Lrrc47, Leucine rich repeat containing 47, Rattus norvegicus [F1LT49]

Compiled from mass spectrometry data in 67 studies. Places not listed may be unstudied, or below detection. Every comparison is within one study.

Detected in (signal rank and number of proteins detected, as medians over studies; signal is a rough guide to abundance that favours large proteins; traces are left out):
* INS-1 cells | #520 of 5000 (1 study)
* primitive heart tube | #890 of 7100 (1 study)
* oligodendrocyte precursor cells | #640 of 3400 (1 study)
* cardiomyocytes | #730 of 4000 (3 studies, 680 to 1700)
* testis | #790 of 4400 (2 studies, 700 to 880)
* PC12 cells | #770 of 3900 (1 study)
* heart primordium | #1100 of 7200 (1 study)
* cortical neurons | #800 of 3300 (2 studies, 750 to 860)
* spinal cord | #1100 of 6700 (2 studies, 140 to 2200)
* neurointermediate lobe of pituitary | #1200 of 7400 (2 studies)
* cardiac fibroblasts | #830 of 2800 (1 study)
* medial amygdala | #1100 of 4500 (1 study)
* frontal cortex | #1200 of 5800 (2 studies, 880 to 1600)
* medial prefrontal cortex | #1200 of 4500 (1 study)
* NR8383 cells | #1400 of 6000 (1 study)
* INS-1E cells | #1500 of 6300 (2 studies, 890 to 2000)
* thymus | #1200 of 3800 (1 study)
* right ventricle | #1400 of 5300 (1 study)
* cerebellar white matter | #1400 of 4900 (1 study)
* ovary | #960 of 2400 (1 study)
* R28 cells | #1300 of 4200 (1 study)
* cerebellum molecular layer | #1500 of 5100 (1 study)
* trigeminal ganglion | #1400 of 4800 (1 study)
* prostate | #1300 of 3900 (1 study)
* lung | #1800 of 7600 (2 studies, 1600 to 2000)
* visual cortex | #900 of 1900 (1 study)
* right atrium | #1600 of 5700 (1 study)
* left atrium | #1600 of 5600 (1 study)
* left ventricle | #1500 of 5400 (1 study)
* skeletal muscle | #1300 of 3400 (1 study)
* Sertoli cells | #1500 of 4400 (1 study)
* hippocampus | #1500 of 4600 (8 studies, middle half 1300 to 1700)
* astrocytes | #1400 of 3700 (1 study)
* cultured neuronal cells | #1800 of 6300 (1 study)
* kidney | #1800 of 6200 (4 studies, 1600 to 2300)
* nucleus accumbens | #1800 of 5900 (2 studies, 1000 to 2700)
* submandibular gland | #1700 of 4700 (1 study)
* brain | #1500 of 3600 (4 studies, 790 to 1600)
* spermatids | #1700 of 4200 (1 study)
* spermatocytes | #1800 of 4300 (1 study)
* heart left ventricle | #1600 of 3400 (3 studies, 1100 to 2400)
* glomerulus | #2200 of 6200 (1 study)
* RCS cells | #1600 of 3400 (1 study)
* heart | #2100 of 4600 (5 studies, 1300 to 2700)
* atrial cardiomyocytes | #2100 of 4400 (1 study)
* cerebral cortex | #2000 of 3900 (1 study)
* bone marrow mesenchymal stromal cells | #2800 of 7300 (1 study)
* neocortex | #1900 of 3300 (1 study)
* kidney tubules | #2600 of 5900 (1 study)
* liver | #2200 of 4100 (5 studies, 1300 to 2400)
* cardiomyocyte-neuron co-culture | #1700 of 2500 (1 study)

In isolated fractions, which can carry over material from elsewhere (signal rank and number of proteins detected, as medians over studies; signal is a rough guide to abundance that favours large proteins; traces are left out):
* INS-1E cells, cytoplasm | #1000 of 6800 (1 study)
* brain, synaptic vesicles | #750 of 3200 (1 study)
* frontal cortex, synaptosomes | #1900 of 6700 (1 study)

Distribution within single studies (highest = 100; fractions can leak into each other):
* testis 100, skeletal muscle 45, lung 35, kidney 31
* fractions of INS-1E cells: cytoplasm 100, whole 31, membranes 13, nucleus 3

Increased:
* angiotumoroids of primary rat breast tumor cells co-cultured with adipose-derived microvascular fragments in low-attachment culture vs spheroids of rat adipose-derived microvascular fragments grown in low-attachment culture; angiotumoroid (tumor cells plus microvascular fragments) vs microvascular fragment spheroid: 1.6-fold (n=4)
* membrane-enriched fraction of rat L6 myoblast cell line differentiated into myotubes; 3 days of differentiation vs undifferentiated myoblasts: 1.4-fold (n=3)
* membrane-enriched fraction of rat L6 myoblast cell line differentiated into myotubes; 7-day myotubes vs undifferentiated myoblasts: 1.5-fold (n=3)

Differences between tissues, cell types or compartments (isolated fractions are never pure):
* Rattus norvegicus INS-1E cells; cytoplasm vs total lysate: 2.3-fold higher (n=3)
* Rattus norvegicus INS-1E cells; membrane fraction vs total lysate: 2.7-fold lower (n=3)
* Rattus norvegicus INS-1E cells; nucleus vs total lysate: 12-fold lower (n=3)
* Rattus norvegicus; leg muscle vs kidney: 1.6-fold higher (n=4)
* Rattus norvegicus; testis vs kidney: 3.4-fold higher (n=4)